**DG 16:0_22:6**

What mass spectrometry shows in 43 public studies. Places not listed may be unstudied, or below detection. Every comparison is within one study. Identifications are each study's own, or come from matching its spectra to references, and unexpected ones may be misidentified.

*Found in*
- liver (Mus musculus)  8 studies
- blood plasma (Homo sapiens)  4 studies
- blood plasma (Mus musculus)  4 studies
- heart (Mus musculus)  3 studies
- basal ganglia (Mus musculus)  2 studies
- cerebellum (Mus musculus)  2 studies
- cerebral cortex (Mus musculus)  2 studies
- hippocampus (Mus musculus)  2 studies
- hypothalamus (Mus musculus)  2 studies
- medulla (Mus musculus)  2 studies
- midbrain (Mus musculus)  2 studies
- olfactory bulb (Mus musculus)  2 studies
- pons (Mus musculus)  2 studies
- thalamus (Mus musculus)  2 studies
- liver tumor (Mus musculus)  2 studies
- lung (Mus musculus)  2 studies
- HEK293 cells (Homo sapiens)  1 study
- subcutaneous adipose tissue (Homo sapiens)  1 study
- visceral adipose tissue (Homo sapiens)  1 study
- adipose stem cells (Homo sapiens)  1 study
- superior frontal grey matter (Homo sapiens)  1 study
- superior frontal white matter (Homo sapiens)  1 study
- superior parietal grey matter (Homo sapiens)  1 study
- superior parietal white matter (Homo sapiens)  1 study
- umbilical cord blood plasma (Homo sapiens)  1 study
- MCF-7 cells (Homo sapiens)  1 study
- T-47D cells (Homo sapiens)  1 study
- A549 cells (Homo sapiens)  1 study
- HT-1080 cells (Homo sapiens)  1 study
- white adipose tissue (Homo sapiens)  1 study
- adrenal gland (Mus musculus)  1 study
- brain (Mus musculus)  1 study
- brown adipose tissue (Mus musculus)  1 study
- ear skin (Mus musculus)  1 study
- eye (Mus musculus)  1 study
- feces (Mus musculus)  1 study
- kidney (Mus musculus)  1 study
- skeletal muscle (Mus musculus)  1 study
- small intestine (Mus musculus)  1 study
- testis (Mus musculus)  1 study
- white adipose tissue (Mus musculus)  1 study
- bone marrow-derived macrophages (Mus musculus)  1 study
- retina (Mus musculus)  1 study
- lung airways (Mus musculus)  1 study
- lung (Mus musculus with Mycobacterium tuberculosis)  1 study
- adipose tissue (Mus musculus)  1 study
- inguinal adipose tissue (Mus musculus)  1 study
- perigonadal adipose tissue (Mus musculus)  1 study
- heart ventricle (Mus musculus)  1 study
- mPDAC1 cells (Mus musculus)  1 study
- pancreatic cancer cells (Mus musculus)  1 study
- perigonadal white adipose tissue (Mus musculus)  1 study
- white adipose tissue (Myotis lucifugus)  1 study
- blood serum (Rattus norvegicus)  1 study

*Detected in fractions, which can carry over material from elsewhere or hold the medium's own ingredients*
- SH-SY5Y cells, endolysosomes (Homo sapiens)  1 study
- heart, mitochondria (Mus musculus)  1 study
- skeletal muscle, mitochondria (Mus musculus)  1 study
- kidney cortex, mitochondria (Rattus norvegicus)  1 study

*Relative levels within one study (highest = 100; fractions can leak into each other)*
- Mus musculus: cerebellum 100, medulla 98, pons 57, olfactory bulb 54, down to hypothalamus 20

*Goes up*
- SCD inhibitor CAY10566 vs vehicle, both on low oleic acid diet [blood plasma of B16F10 melanoma-bearing C57BL/6 mice]: 1.8× (n=6)
- streptozotocin-induced diabetes (16 weeks) vs non-diabetic vehicle [blood plasma of adult male FVB/NJ mice]: 2.9× (n=6)
- acetylated LDL preload vs untreated [bone marrow-derived macrophages from male C57BL/6J mice]: 2.5× (n=4)
- TLR3 ligand (48 h) vs untreated [bone marrow-derived macrophages from male C57BL/6J mice]: 3.6× (n=4)
- TLR4 ligand (48 h) vs untreated [bone marrow-derived macrophages from male C57BL/6J mice]: 4.8× (n=4)
- TLR3 ligand (48 h) vs no ligand, both preloaded with acetylated LDL [bone marrow-derived macrophages from male C57BL/6J mice]: 1.8× (n=4); this study has 3 more such comparisons
- TLR7 ligand (24 h) vs untreated [bone marrow-derived macrophages differentiated in culture from C57BL/6J mice]: 1.6× (n=4)
- TLR9 ligand (24 h) vs untreated [bone marrow-derived macrophages differentiated in culture from C57BL/6J mice]: 1.7× (n=4)
- TLR3 ligand (48 h) vs untreated [bone marrow-derived macrophages differentiated in culture from C57BL/6J mice]: 1.8× (n=4)
- TLR4 ligand (48 h) vs untreated [bone marrow-derived macrophages differentiated in culture from C57BL/6J mice]: 1.9× (n=4)
- TLR7 ligand (48 h) vs untreated [bone marrow-derived macrophages differentiated in culture from C57BL/6J mice]: 1.7× (n=4)
- TLR3 ligand (48 h) vs untreated [bone marrow-derived macrophages from C57BL/6J mice]: 2.3× (n=4)
- TLR4 ligand (48 h) vs untreated [bone marrow-derived macrophages from C57BL/6J mice]: 2.3× (n=4)
- TLR7 ligand (48 h) vs untreated [bone marrow-derived macrophages from C57BL/6J mice]: 2.1× (n=4)
- TLR4 ligand (48 h) vs untreated, in MyD88 knockout [bone marrow-derived macrophages from C57BL/6J mice]: 2.4× (n=4)
- TLR3 ligand vs untreated [bone marrow-derived macrophages from C57BL/6J mice, wild-type]: 2× (n=4)
- TLR4 ligand vs untreated [bone marrow-derived macrophages from C57BL/6J mice, wild-type]: 2.2× (n=4)
- TLR4 ligand plus interferon-gamma vs untreated [bone marrow-derived macrophages from C57BL/6J mice, wild-type]: 2.1× (n=4)
- TLR4 ligand plus interferon-gamma vs untreated, in IFNAR knockout cells [bone marrow-derived macrophages from C57BL/6J mice, IFNAR knockout]: 2.6× (n=4)
- trans-fat diet vs control diet, 8 weeks [liver of male C57BL/6 mice at 8 weeks of diet]: 2× (n=6)
- trans-fat diet vs control diet, 24 weeks [liver of male C57BL/6 mice at 24 weeks of diet]: 2.4× (n=6)
- high fat diet vs control diet, both PBS injected [liver of adult male C57BL/6N mice]: 4.5× (n=4)
- tung oil-BSA vs fatty acid-free BSA, cells in TIFM [mouse mPDAC1 pancreatic cancer cells cultured in TIFM (tumor interstitial fluid medium)]: 2× (n=3)
- adipocyte-specific HSL knockout vs control [perigonadal white adipose tissue of adult mice]: 2.6× (n=4)
- obese vs lean, subcutaneous depot [subcutaneous white adipose tissue pools from humans]: 2.5× (n=3)

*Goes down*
- NRF2 Neh4,5 mutant vs luciferase construct, both with doxycycline [human A549 lung cancer cells with doxycycline-inducible NRF2 shRNA and rescue construct]: 1.8× (n=4)
- dnPI3K transgene (homozygous) vs non-transgenic, males [atria of approximately 20-week-old male FVB/N mice]: 1.7× (n=7)
- swim training (4 weeks) vs non-swimming [blood plasma of adult male FVB/N mice]: 2.1× (n=6)
- Fads2 knockout vs wild type [brown adipose tissue of 8-10 week old male C57BL/6J mice]: 3.8× (n=3)
- infarct region 3 days after ischemia/reperfusion vs sham control [left ventricle heart tissue of mice]: 1.5× (n=6)
- infarct region 7 days after ischemia/reperfusion vs sham control [left ventricle heart tissue of mice]: 2.3× (n=6)
- 4 weeks after Mycobacterium tuberculosis infection vs uninfected [lung of adult female BALB/c mice]: 1.7× (n=6)
- 12 weeks after Mycobacterium tuberculosis infection vs uninfected [lung of adult female BALB/c mice]: 1.5× (n=5)
- palbociclib (200 nM, 7 days) vs DMSO [human MCF-7 breast cancer cells]: 1.6× (n=4)
- lipid-depleted vs lipid-replete serum, in RPMI [KrasG12D; Trp53-null mouse pancreatic ductal adenocarcinoma cells (mPDAC1) cultured in RPMI-1640]: 1.7× (n=3)
- adipocyte-specific ATGL knockout vs control [perigonadal white adipose tissue of adult mice]: 2.6× (n=4)
- Fads2 knockout vs wild type [skeletal muscle of 8-10 week old male C57BL/6J mice]: 1.7× (n=3)

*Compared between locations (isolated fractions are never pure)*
- cerebellum vs cerebral cortex [brain regions of 92-week-old wild-type C57BL/6N mice]: 3.4× higher (n=16)
- olfactory bulb vs cerebral cortex [brain regions of 92-week-old wild-type C57BL/6N mice]: 2.3× higher (n=15)